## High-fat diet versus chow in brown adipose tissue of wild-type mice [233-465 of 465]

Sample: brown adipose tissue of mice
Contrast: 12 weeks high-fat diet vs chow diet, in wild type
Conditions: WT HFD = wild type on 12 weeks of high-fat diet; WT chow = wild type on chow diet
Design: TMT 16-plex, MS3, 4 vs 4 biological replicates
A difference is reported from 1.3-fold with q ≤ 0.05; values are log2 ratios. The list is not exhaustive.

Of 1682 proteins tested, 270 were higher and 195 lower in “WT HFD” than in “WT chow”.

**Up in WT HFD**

| gene | description | log2 fold change | consistent replicates |
| --- | --- | --- | --- |
| Acaa2 | 3-ketoacyl-CoA thiolase, mitochondrial | +0.7 | 4/4 |
| Ndufb4 | NADH dehydrogenase [ubiquinone] 1 beta subcomplex subunit 4 | +0.7 | 4/4 |
| Tufm | Elongation factor Tu, mitochondrial | +0.7 | 4/4 |
| Mtres1 | Mitochondrial transcription rescue factor 1 | +0.7 | 4/4 |
| Cox6a1 | Cytochrome c oxidase subunit 6A1, mitochondrial | +0.7 | 4/4 |
| Nipsnap2 | Protein NipSnap homolog 2 | +0.7 | 4/4 |
| Cdh5 | Cadherin-5 | +0.7 | 4/4 |
| Uqcr10 | Cytochrome b-c1 complex subunit 9 | +0.7 | 4/4 |
| Q8VE95 | UPF0598 protein C8orf82 homolog | +0.7 | 4/4 |
| Agpat1 | 1-acyl-sn-glycerol-3-phosphate acyltransferase alpha | +0.7 | 4/4 |
| Tmlhe | Trimethyllysine dioxygenase, mitochondrial | +0.7 | 4/4 |
| Tomm70 | Mitochondrial import receptor subunit TOM70 | +0.7 | 4/4 |
| Mgll | Monoglyceride lipase | +0.7 | 4/4 |
| Rap1b | Ras-related protein Rap-1b | +0.6 | 4/4 |
| Nfu1 | NFU1 iron-sulfur cluster scaffold homolog, mitochondrial | +0.6 | 4/4 |
| Dbt | Lipoamide acyltransferase component of branched-chain alpha-keto acid dehydrogenase complex, mitochondrial | +0.6 | 4/4 |
| Idh3a | Isocitrate dehydrogenase [NAD] subunit alpha, mitochondrial | +0.6 | 4/4 |
| Fh | Fumarate hydratase, mitochondrial | +0.6 | 4/4 |
| Ndufb6 | NADH dehydrogenase [ubiquinone] 1 beta subcomplex subunit 6 | +0.6 | 4/4 |
| Vamp3 | Vesicle-associated membrane protein 3 | +0.6 | 4/4 |
| Tacc1 | Transforming acidic coiled-coil-containing protein 1 | +0.6 | 4/4 |
| Itga1 | Integrin alpha-1 | +0.6 | 4/4 |
| Uqcrh | Cytochrome b-c1 complex subunit 6, mitochondrial | +0.6 | 4/4 |
| Mrps5 | Small ribosomal subunit protein uS5m | +0.6 | 4/4 |
| Rtcb | RNA-splicing ligase RtcB homolog | +0.6 | 4/4 |
| Cisd3 | CDGSH iron-sulfur domain-containing protein 3, mitochondrial | +0.6 | 4/4 |
| Bpgm | Bisphosphoglycerate mutase | +0.6 | 4/4 |
| Ppid | Peptidyl-prolyl cis-trans isomerase D | +0.6 | 4/4 |
| Opa3 | Optic atrophy 3 protein homolog | +0.6 | 4/4 |
| Echs1 | Enoyl-CoA hydratase, mitochondrial | +0.6 | 4/4 |
| Amacr | Alpha-methylacyl-CoA racemase | +0.6 | 4/4 |
| Mtfr1l | Mitochondrial fission regulator 1-like | +0.6 | 4/4 |
| Eci3 | Enoyl-CoA delta isomerase 3, peroxisomal | +0.6 | 4/4 |
| Ndufv1 | NADH dehydrogenase [ubiquinone] flavoprotein 1, mitochondrial | +0.6 | 4/4 |
| Acadm | Medium-chain specific acyl-CoA dehydrogenase, mitochondrial | +0.6 | 4/4 |
| Uqcrfs1 | Cytochrome b-c1 complex subunit Rieske, mitochondrial | +0.6 | 4/4 |
| Csl | Citrate synthase | +0.6 | 4/4 |
| Dld | Dihydrolipoyl dehydrogenase, mitochondrial | +0.6 | 4/4 |
| Coa7 | Cytochrome c oxidase assembly factor 7 | +0.6 | 4/4 |
| Ablim1 | Actin-binding LIM protein 1 | +0.6 | 4/4 |
| Ndufa8 | NADH dehydrogenase [ubiquinone] 1 alpha subcomplex subunit 8 | +0.6 | 4/4 |
| Sdha | Succinate dehydrogenase [ubiquinone] flavoprotein subunit, mitochondrial | +0.6 | 4/4 |
| Mrps14 | Small ribosomal subunit protein uS14m | +0.6 | 4/4 |
| Coq10a | Coenzyme Q10A | +0.6 | 4/4 |
| Cpt2 | Carnitine O-palmitoyltransferase 2, mitochondrial | +0.6 | 4/4 |
| Hint2 | Adenosine 5'-monophosphoramidase HINT2 | +0.6 | 4/4 |
| Clic6 | Chloride intracellular channel protein 6 | +0.6 | 4/4 |
| Kctd12 | BTB/POZ domain-containing protein KCTD12 | +0.6 | 4/4 |
| Gcsh | Glycine cleavage system H protein, mitochondrial | +0.6 | 4/4 |
| Gnao1 | Guanine nucleotide-binding protein G(o) subunit alpha | +0.6 | 4/4 |
| Grpel1 | GrpE protein homolog 1, mitochondrial | +0.6 | 4/4 |
| Slc25a19 | Mitochondrial thiamine pyrophosphate carrier | +0.6 | 4/4 |
| Htra2 | Serine protease HTRA2, mitochondrial | +0.6 | 4/4 |
| Dhrs4 | Dehydrogenase/reductase SDR family member 4 | +0.6 | 4/4 |
| Uqcrc2 | Cytochrome b-c1 complex subunit 2, mitochondrial | +0.6 | 4/4 |
| Timm13 | Mitochondrial import inner membrane translocase subunit Tim13 | +0.6 | 4/4 |
| Cox6b1 | Cytochrome c oxidase subunit 6B1 | +0.6 | 4/4 |
| Sod3 | Extracellular superoxide dismutase [Cu-Zn] | +0.6 | 4/4 |
| Tomm20 | Mitochondrial import receptor subunit TOM20 homolog | +0.6 | 4/4 |
| Ndufb8 | NADH dehydrogenase [ubiquinone] 1 beta subcomplex subunit 8, mitochondrial | +0.6 | 4/4 |
| Tomm40 | Mitochondrial import receptor subunit TOM40 homolog | +0.6 | 4/4 |
| Timm21 | Mitochondrial import inner membrane translocase subunit Tim21 | +0.6 | 4/4 |
| Sfxn5 | Sideroflexin-5 | +0.5 | 4/4 |
| Echdc3 | Enoyl-CoA hydratase domain-containing protein 3, mitochondrial | +0.5 | 4/4 |
| Pebp1 | Phosphatidylethanolamine-binding protein 1 | +0.5 | 4/4 |
| Ndufs1 | NADH-ubiquinone oxidoreductase 75 kDa subunit, mitochondrial | +0.5 | 4/4 |
| Pcca | Propionyl-CoA carboxylase alpha chain, mitochondrial | +0.5 | 4/4 |
| Timm10 | Mitochondrial import inner membrane translocase subunit Tim10 | +0.5 | 4/4 |
| Clic5 | Chloride intracellular channel protein 5 | +0.5 | 4/4 |
| Eci2 | Enoyl-CoA delta isomerase 2 | +0.5 | 4/4 |
| Gss | Glutathione synthetase | +0.5 | 4/4 |
| Fdxr | NADPH:adrenodoxin oxidoreductase, mitochondrial | +0.5 | 4/4 |
| Timm8b | Mitochondrial import inner membrane translocase subunit Tim8 B | +0.5 | 4/4 |
| Ndufa2 | NADH dehydrogenase [ubiquinone] 1 alpha subcomplex subunit 2 | +0.5 | 4/4 |
| Pdxk | Pyridoxal kinase | +0.5 | 4/4 |
| Ndufb7 | NADH dehydrogenase [ubiquinone] 1 beta subcomplex subunit 7 | +0.5 | 4/4 |
| Msra | Mitochondrial peptide methionine sulfoxide reductase | +0.5 | 4/4 |
| Fam162a | Protein FAM162A | +0.5 | 4/4 |
| Cycs | Cytochrome c, somatic | +0.5 | 4/4 |
| Txn2 | Thioredoxin, mitochondrial | +0.5 | 4/4 |
| Dnaja3 | DnaJ homolog subfamily A member 3, mitochondrial | +0.5 | 4/4 |
| Cul3 | Cullin-3 | +0.5 | 4/4 |
| Acat1 | Acetyl-CoA acetyltransferase, mitochondrial | +0.5 | 4/4 |
| Dusp3 | Dual specificity protein phosphatase 3 | +0.5 | 4/4 |
| Apoa4 | Apolipoprotein A-IV | +0.5 | 4/4 |
| Hspd1 | 60 kDa heat shock protein, mitochondrial | +0.5 | 4/4 |
| Dnajc8 | DnaJ homolog subfamily C member 8 | +0.5 | 4/4 |
| Gatd3 | Glutamine amidotransferase-like class 1 domain-containing protein 3, mitochondrial | +0.5 | 4/4 |
| Mrrf | Ribosome-recycling factor, mitochondrial | +0.5 | 4/4 |
| Ndufa12 | NADH dehydrogenase [ubiquinone] 1 alpha subcomplex subunit 12 | +0.5 | 4/4 |
| Ndufaf3 | NADH dehydrogenase [ubiquinone] 1 alpha subcomplex assembly factor 3 | +0.5 | 4/4 |
| Acsl1 | Long-chain-fatty-acid--CoA ligase 1 | +0.5 | 4/4 |
| Ndufs4 | NADH dehydrogenase [ubiquinone] iron-sulfur protein 4, mitochondrial | +0.5 | 4/4 |
| Hspa9 | Stress-70 protein, mitochondrial | +0.5 | 4/4 |
| Cyb5r1 | NADH-cytochrome b5 reductase 1 | +0.5 | 4/4 |
| Atp5pb | ATP synthase peripheral stalk subunit b, mitochondrial | +0.5 | 4/4 |
| Fundc2 | FUN14 domain-containing protein 2 | +0.5 | 4/4 |
| Ndufb10 | NADH dehydrogenase [ubiquinone] 1 beta subcomplex subunit 10 | +0.5 | 4/4 |
| Eci1 | Enoyl-CoA delta isomerase 1, mitochondrial | +0.5 | 4/4 |
| Ndufa13 | NADH dehydrogenase [ubiquinone] 1 alpha subcomplex subunit 13 | +0.5 | 4/4 |
| Mrps11 | Small ribosomal subunit protein uS11m | +0.5 | 4/4 |
| Decr1 | 2,4-dienoyl-CoA reductase [(3E)-enoyl-CoA-producing], mitochondrial | +0.5 | 4/4 |
| Trap1 | Heat shock protein 75 kDa, mitochondrial | +0.5 | 4/4 |
| Cs | Citrate synthase, mitochondrial | +0.5 | 4/4 |
| Cpt1b | Carnitine O-palmitoyltransferase 1, muscle isoform | +0.5 | 4/4 |
| Mtx1 | Metaxin-1 | +0.5 | 4/4 |
| Ndufs8 | NADH dehydrogenase [ubiquinone] iron-sulfur protein 8, mitochondrial | +0.5 | 4/4 |
| Etfb | Electron transfer flavoprotein subunit beta | +0.5 | 4/4 |
| Acadl | Long-chain specific acyl-CoA dehydrogenase, mitochondrial | +0.5 | 4/4 |
| Fkbp2 | Peptidyl-prolyl cis-trans isomerase FKBP2 | +0.5 | 4/4 |
| Ndufa5 | NADH dehydrogenase [ubiquinone] 1 alpha subcomplex subunit 5 | +0.5 | 4/4 |
| Pccb | Propionyl-CoA carboxylase beta chain, mitochondrial | +0.5 | 4/4 |
| Cyct | Cytochrome c, testis-specific | +0.5 | 4/4 |
| Clybl | Citramalyl-CoA lyase, mitochondrial | +0.5 | 4/4 |
| Gnal | Guanine nucleotide-binding protein G(olf) subunit alpha | +0.5 | 4/4 |
| Tars2 | Threonine--tRNA ligase, mitochondrial | +0.5 | 4/4 |
| Acss1 | Acetyl-coenzyme A synthetase 2-like, mitochondrial | +0.5 | 4/4 |
| Gpd2 | Glycerol-3-phosphate dehydrogenase, mitochondrial | +0.5 | 4/4 |
| Hagh | Hydroxyacylglutathione hydrolase, mitochondrial | +0.5 | 4/4 |
| Ndufb5 | NADH dehydrogenase [ubiquinone] 1 beta subcomplex subunit 5, mitochondrial | +0.5 | 4/4 |
| Ca1 | Carbonic anhydrase 1 | +0.5 | 4/4 |
| Canx | Calnexin | +0.5 | 4/4 |
| Crat | Carnitine O-acetyltransferase | +0.4 | 4/4 |
| Nherf2 | Na(+)/H(+) exchange regulatory cofactor NHE-RF2 | +0.4 | 4/4 |
| Kgd4 | Alpha-ketoglutarate dehydrogenase component 4 | +0.4 | 4/4 |
| Acads | Short-chain specific acyl-CoA dehydrogenase, mitochondrial | +0.4 | 4/4 |
| Nln | Neurolysin, mitochondrial | +0.4 | 4/4 |
| Atad3a | ATPase family AAA domain-containing protein 3A | +0.4 | 4/4 |
| Sirt2 | NAD-dependent protein deacetylase sirtuin-2 | +0.4 | 4/4 |
| Tinagl1 | Tubulointerstitial nephritis antigen-like | +0.4 | 4/4 |
| Impa2 | Inositol monophosphatase 2 | +0.4 | 4/4 |
| Rab1b | Ras-related protein Rab-1B | +0.4 | 4/4 |
| Glod4 | Glyoxalase domain-containing protein 4 | +0.4 | 4/4 |
| Cyc1 | Cytochrome c1, heme protein, mitochondrial | +0.4 | 4/4 |
| Acad12 | Acyl-Coenzyme A dehydrogenase family, member 12 | +0.4 | 4/4 |
| Coq6 | Ubiquinone biosynthesis monooxygenase COQ6, mitochondrial | +0.4 | 4/4 |
| Ndufs2 | NADH dehydrogenase [ubiquinone] iron-sulfur protein 2, mitochondrial | +0.4 | 4/4 |
| Acad8 | Isobutyryl-CoA dehydrogenase, mitochondrial | +0.4 | 4/4 |
| Pakap | PALM2-AKAP2 fusion protein | +0.4 | 4/4 |
| Cavin2 | Caveolae-associated protein 2 | +0.4 | 4/4 |
| Aifm1 | Apoptosis-inducing factor 1, mitochondrial | +0.4 | 4/4 |
| Cavin1 | Caveolae-associated protein 1 | +0.4 | 4/4 |
| Palmd | Palmdelphin | +0.4 | 4/4 |
| Mccc2 | Methylcrotonoyl-CoA carboxylase beta chain, mitochondrial | +0.4 | 4/4 |
| Epb41l2 | Band 4.1-like protein 2 | +0.4 | 4/4 |
| Plin1 | Perilipin-1 | +0.4 | 4/4 |
| Vamp2 | Vesicle-associated membrane protein 2 | +0.4 | 4/4 |
| Dhrs1 | Dehydrogenase/reductase SDR family member 1 | +0.4 | 4/4 |
| Abhd11 | sn-1-specific diacylglycerol lipase ABHD11 | +0.4 | 4/4 |
| Bsg | Basigin | +0.4 | 4/4 |
| Add3 | Gamma-adducin | +0.4 | 4/4 |
| Tomm6 | Mitochondrial import receptor subunit TOM6 homolog | +0.4 | 4/4 |
| Hkdc1 | Hexokinase HKDC1 | +0.4 | 4/4 |
| Aars2 | Alanine--tRNA ligase, mitochondrial | +0.4 | 4/4 |

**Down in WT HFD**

| gene | protein | log2 fold change | consistent replicates |
| --- | --- | --- | --- |
| Ppp2ca | Serine/threonine-protein phosphatase 2A catalytic subunit alpha isoform | -0.5 | 4/4 |
| H3-5 | Histone H3.3C | -0.5 | 4/4 |
| Rpl36 | Large ribosomal subunit protein eL36 | -0.5 | 4/4 |
| Psma1 | Proteasome subunit alpha type-1 | -0.5 | 4/4 |
| Gstm7 | Glutathione S-transferase Mu 7 | -0.5 | 4/4 |
| Ca3 | Carbonic anhydrase 3 | -0.5 | 4/4 |
| Ptbp1 | Polypyrimidine tract-binding protein 1 | -0.5 | 4/4 |
| Ehd3 | EH domain-containing protein 3 | -0.5 | 4/4 |
| Igkc | Immunoglobulin kappa constant | -0.5 | 4/4 |
| Adipoq | Adiponectin | -0.5 | 4/4 |
| Rplp1 | Large ribosomal subunit protein P1 | -0.5 | 4/4 |
| Ahcyl1 | S-adenosylhomocysteine hydrolase-like protein 1 | -0.5 | 4/4 |
| Anxa7 | Annexin A7 | -0.5 | 4/4 |
| Psmc3 | 26S proteasome regulatory subunit 6A | -0.5 | 4/4 |
| Pdcd5 | Programmed cell death protein 5 | -0.5 | 4/4 |
| Snrpd3 | Small nuclear ribonucleoprotein Sm D3 | -0.5 | 4/4 |
| Rpl19 | Large ribosomal subunit protein eL19 | -0.5 | 4/4 |
| Lta4h | Leukotriene A-4 hydrolase | -0.5 | 4/4 |
| Psmb3 | Proteasome subunit beta type-3 | -0.5 | 4/4 |
| Rpl4 | Large ribosomal subunit protein uL4 | -0.5 | 4/4 |
| Tpt1 | Translationally-controlled tumor protein | -0.5 | 4/4 |
| Eif5a2 | Eukaryotic translation initiation factor 5A-2 | -0.5 | 4/4 |
| Eif5a | Eukaryotic translation initiation factor 5A-1 | -0.5 | 4/4 |
| Psma6 | Proteasome subunit alpha type-6 | -0.5 | 4/4 |
| Rpn2 | Dolichyl-diphosphooligosaccharide--protein glycosyltransferase subunit 2 | -0.5 | 4/4 |
| Psme2 | Proteasome activator complex subunit 2 | -0.5 | 4/4 |
| Rps3 | Small ribosomal subunit protein uS3 | -0.5 | 4/4 |
| Kank2 | KN motif and ankyrin repeat domain-containing protein 2 | -0.5 | 4/4 |
| Psmc2 | 26S proteasome regulatory subunit 7 | -0.5 | 4/4 |
| Hsp90ab1 | Heat shock protein HSP 90-beta | -0.5 | 4/4 |
| C3 | Complement C3 | -0.5 | 4/4 |
| Eif4g1 | Eukaryotic translation initiation factor 4 gamma 1 | -0.5 | 4/4 |
| Anxa4 | Annexin A4 | -0.5 | 4/4 |
| Rps2 | Small ribosomal subunit protein uS5 | -0.5 | 4/4 |
| Hnrnpr | Heterogeneous nuclear ribonucleoprotein R | -0.5 | 4/4 |
| Gstp2 | Glutathione S-transferase P 2 | -0.5 | 4/4 |
| Rps9 | Small ribosomal subunit protein uS4 | -0.5 | 4/4 |
| H4c1 | Histone H4 | -0.5 | 4/4 |
| Pc | Pyruvate carboxylase, mitochondrial | -0.5 | 4/4 |
| Gstz1 | Maleylacetoacetate isomerase | -0.5 | 4/4 |
| Eef1a1 | Elongation factor 1-alpha 1 | -0.5 | 4/4 |
| Gstp1 | Glutathione S-transferase P 1 | -0.5 | 4/4 |
| Psmc4 | 26S proteasome regulatory subunit 6B | -0.5 | 4/4 |
| Art3 | Ecto-ADP-ribosyltransferase 3 | -0.4 | 4/4 |
| Usp14 | Ubiquitin carboxyl-terminal hydrolase 14 | -0.4 | 4/4 |
| Abce1 | ATP-binding cassette sub-family E member 1 | -0.4 | 4/4 |
| Capza1 | F-actin-capping protein subunit alpha-1 | -0.4 | 4/4 |
| Echdc2 | Enoyl-CoA hydratase domain-containing protein 2, mitochondrial | -0.4 | 4/4 |
| Sfn | 14-3-3 protein sigma | -0.4 | 4/4 |
| Cap1 | Adenylyl cyclase-associated protein 1 | -0.4 | 4/4 |
| Rpl7a | Large ribosomal subunit protein eL8 | -0.4 | 4/4 |
| Ppp1cb | Serine/threonine-protein phosphatase PP1-beta catalytic subunit | -0.4 | 4/4 |
| Psmd2 | 26S proteasome non-ATPase regulatory subunit 2 | -0.4 | 4/4 |
| Cstb | Cystatin-B | -0.4 | 4/4 |
| Adk | Adenosine kinase | -0.4 | 4/4 |
| Rps17 | Small ribosomal subunit protein eS17 | -0.4 | 4/4 |
| Syncrip | Heterogeneous nuclear ribonucleoprotein Q | -0.4 | 4/4 |
| Ppp1ca | Serine/threonine-protein phosphatase PP1-alpha catalytic subunit | -0.4 | 4/4 |
| Rps13 | Small ribosomal subunit protein uS15 | -0.4 | 4/4 |
| Ppp1cc | Serine/threonine-protein phosphatase PP1-gamma catalytic subunit | -0.4 | 4/4 |
| Cops8 | COP9 signalosome complex subunit 8 | -0.4 | 4/4 |
| Cltc | Clathrin heavy chain 1 | -0.4 | 4/4 |
| Rpl15 | Large ribosomal subunit protein eL15 | -0.4 | 4/4 |
| Farsb | Phenylalanine--tRNA ligase beta subunit | -0.4 | 4/4 |
| Txn | Thioredoxin | -0.4 | 4/4 |
| Rplp0 | Large ribosomal subunit protein uL10 | -0.4 | 4/4 |
| Camk2d | Calcium/calmodulin-dependent protein kinase type II subunit delta | -0.4 | 4/4 |
| Hsp90aa1 | Heat shock protein HSP 90-alpha | -0.4 | 4/4 |
| Camk2a | Calcium/calmodulin-dependent protein kinase type II subunit alpha | -0.4 | 4/4 |
| Kars1 | Lysine--tRNA ligase | -0.4 | 4/4 |
| Rpl22 | Large ribosomal subunit protein eL22 | -0.4 | 4/4 |
| Ddx17 | Probable ATP-dependent RNA helicase DDX17 | -0.4 | 4/4 |
| Lrrc59 | Leucine-rich repeat-containing protein 59 | -0.4 | 4/4 |
| Cct5 | T-complex protein 1 subunit epsilon | -0.4 | 4/4 |
| Rpl5 | Large ribosomal subunit protein uL18 | -0.4 | 4/4 |
| Dpp3 | Dipeptidyl peptidase 3 | -0.4 | 4/4 |
| Rpl3 | Large ribosomal subunit protein uL3 | -0.4 | 4/4 |
| Tcea1 | Transcription elongation factor A protein 1 | -0.4 | 4/4 |
| Farsa | Phenylalanine--tRNA ligase alpha subunit | -0.4 | 4/4 |